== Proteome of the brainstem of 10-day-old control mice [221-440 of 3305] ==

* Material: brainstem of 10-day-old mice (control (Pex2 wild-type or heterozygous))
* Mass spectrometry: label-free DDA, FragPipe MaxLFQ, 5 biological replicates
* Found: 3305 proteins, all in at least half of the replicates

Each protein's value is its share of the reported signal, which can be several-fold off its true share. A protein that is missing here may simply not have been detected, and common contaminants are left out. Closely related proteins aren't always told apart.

221. Rpl14 [0.066%]
222. Atp2b2 [0.066%]
223. Rps2 [0.066%]
224. Actr1a [0.066%]
225. Ap2b1 [0.066%]
226. Ca2 [0.065%]
227. Snap91 [0.065%]
228. Vsnl1 [0.065%]
229. Dlat [0.065%]
230. Rab7a [0.065%]
231. Uqcr10 [0.064%]
232. Rpl21 [0.064%]
233. Gpm6a [0.064%]
234. Rtn4 [0.064%]
235. Glul [0.063%]
236. Rps15a [0.063%]
237. Idh1 [0.063%]
238. Prkacb [0.063%]
239. Aqp4 [0.063%]
240. Naca [0.063%]
241. Ptprz1 [0.062%]
242. Rpl6 [0.062%]
243. Dstn [0.062%]
244. Park7 [0.062%]
245. Rps4x [0.062%]
246. Cct8 [0.062%]
247. Rab11b [0.061%]
248. Map6 [0.061%]
249. Rps6 [0.061%]
250. Rps20 [0.061%]
251. Rps27 [0.061%]
252. Uqcrfs1 [0.061%]
253. Gdi2 [0.06%]
254. Tuba1b [0.06%]
255. Atp5me [0.06%]
256. Ndufs1 [0.06%]
257. Cct4 [0.06%]
258. Syn2 [0.059%]
259. Ube2v2 [0.059%]
260. Rpl24 [0.058%]
261. Rpl7a [0.058%]
262. Slc25a11 [0.058%]
263. Rps9 [0.058%]
264. Cct5 [0.058%]
265. Pura [0.058%]
266. Hnrnpu [0.058%]
267. Cldn11 [0.058%]
268. Rplp0 [0.057%]
269. Rpl12 [0.057%]
270. Cct6a [0.057%]
271. Ppp2ca [0.057%]
272. P4hb [0.057%]
273. Slc12a5 [0.057%]
274. Ndufa8 [0.056%]
275. Slc3a2 [0.056%]
276. Sdha [0.056%]
277. Dld [0.056%]
278. Syt2 [0.055%]
279. Hnrnpl [0.055%]
280. Aldh1l1 [0.055%]
281. Wdr1 [0.055%]
282. Rps19 [0.055%]
283. Rpl18 [0.055%]
284. Phyhipl [0.055%]
285. Vps18 [0.054%]
286. Eef1b [0.054%]
287. Syt1 [0.054%]
288. Pdia4 [0.054%]
289. Hspa9 [0.054%]
290. Rap1a [0.054%]
291. Rab14 [0.054%]
292. Map1a [0.054%]
293. Atp6v0a1 [0.054%]
294. Slc6a1 [0.054%]
295. Mog [0.054%]
296. Rps13 [0.053%]
297. Ncl [0.053%]
298. Rpl10a [0.053%]
299. Pcbp1 [0.052%]
300. Ndufb4 [0.052%]
301. Phb2 [0.052%]
302. St13 [0.052%]
303. Ndufs3 [0.052%]
304. Stip1 [0.052%]
305. Rpl26 [0.052%]
306. Rab6b [0.051%]
307. Sh3gl1 [0.051%]
308. Lxn [0.051%]
309. Sh3bgrl3 [0.051%]
310. Pfkm [0.051%]
311. Cisd1 [0.051%]
312. Nptn [0.051%]
313. Prkar2b [0.051%]
314. Fau [0.051%]
315. Cend1 [0.051%]
316. Hadhb [0.05%]
317. Ftl1 [0.05%]
318. Cbr1 [0.05%]
319. Dync1h1 [0.05%]
320. Rpl3 [0.05%]
321. Atp5f1d [0.05%]
322. Gstp1 [0.05%]
323. Tppp [0.05%]
324. Uqcrq [0.049%]
325. Cct2 [0.049%]
326. Prdx6 [0.049%]
327. Rpl13a [0.049%]
328. Rpl19 [0.049%]
329. Sdhb [0.049%]
330. Fasn [0.049%]
331. Gnai2 [0.049%]
332. Atp5f1e [0.049%]
333. Cct7 [0.049%]
334. Cmpk1 [0.049%]
335. Rps3a [0.049%]
336. Fh [0.049%]
337. Ak1 [0.049%]
338. Ndufa4 [0.049%]
339. Ddx3x [0.048%]
340. Ptms [0.048%]
341. Vat1 [0.048%]
342. Pitpna [0.048%]
343. Cfl2 [0.047%]
344. Slc4a4 [0.047%]
345. Rbm3 [0.047%]
346. Ppp3ca [0.047%]
347. Rpl35 [0.047%]
348. Rpl9 [0.047%]
349. Psmb4 [0.047%]
350. Rpn1 [0.047%]
351. Sh3gl2 [0.047%]
352. Snap25 [0.047%]
353. Ndufb10 [0.046%]
354. Mapre2 [0.046%]
355. Capza2 [0.046%]
356. Rpl31 [0.046%]
357. Hnrnpab [0.046%]
358. Rpl8 [0.046%]
359. Suclg1 [0.046%]
360. Psma7 [0.046%]
361. Dlst [0.045%]
362. Gnb1 [0.045%]
363. Atp2a2 [0.045%]
364. Dbn1 [0.045%]
365. Rpl27 [0.045%]
366. Sfpq [0.045%]
367. Acat2 [0.045%]
368. Rps28 [0.045%]
369. Ddx5 [0.045%]
370. Eif4a2 [0.044%]
371. H1-5 [0.044%]
372. Idh3g [0.044%]
373. Fabp3 [0.044%]
374. Tmod2 [0.044%]
375. Tcp1 [0.044%]
376. Hmgcs1 [0.044%]
377. Pabpc1 [0.044%]
378. Scamp5 [0.044%]
379. Ndufa13 [0.044%]
380. Rps7 [0.044%]
381. Tpt1 [0.044%]
382. Pcbp2 [0.044%]
383. Eif5a [0.043%]
384. Vamp2 [0.043%]
385. Hspa12a [0.043%]
386. Npepps [0.043%]
387. Gnaq [0.043%]
388. Arl8b [0.043%]
389. Ap1b1 [0.043%]
390. Ube2l3 [0.043%]
391. Rpl22 [0.043%]
392. Gatd3 [0.043%]
393. Cap1 [0.043%]
394. Npm1 [0.043%]
395. Pdia6 [0.043%]
396. Tppp3 [0.043%]
397. Ube2n [0.042%]
398. Rab3c [0.042%]
399. Etfb [0.041%]
400. Ahcyl1 [0.041%]
401. Vat1l [0.041%]
402. Ndufa6 [0.041%]
403. Nipsnap1 [0.041%]
404. Ppp3cb [0.041%]
405. Cyc1 [0.041%]
406. Ddx39b [0.041%]
407. Rpl10 [0.04%]
408. Ogdh [0.04%]
409. Srsf1 [0.04%]
410. Cplx1 [0.04%]
411. Sv2a [0.04%]
412. Gstm1 [0.04%]
413. Ndufs2 [0.04%]
414. Rpl5 [0.04%]
415. Sucla2 [0.04%]
416. Pacsin1 [0.04%]
417. Septin5 [0.04%]
418. Psmb1 [0.04%]
419. Rpsa [0.04%]
420. Phgdh [0.04%]
421. Rpl17 [0.04%]
422. Fus [0.04%]
423. Psma6 [0.039%]
424. Ppa1 [0.039%]
425. Pafah1b1 [0.039%]
426. Eef1d [0.039%]
427. Rhoa [0.039%]
428. Rps10 [0.039%]
429. Actr2 [0.039%]
430. Rps23 [0.039%]
431. Tufm [0.039%]
432. Cd200 [0.039%]
433. Rala [0.039%]
434. Actr3 [0.039%]
435. Uqcrb [0.038%]
436. Vapa [0.038%]
437. Rps26 [0.038%]
438. Psma1 [0.038%]
439. Tagln3 [0.038%]
440. Slc25a12 [0.038%]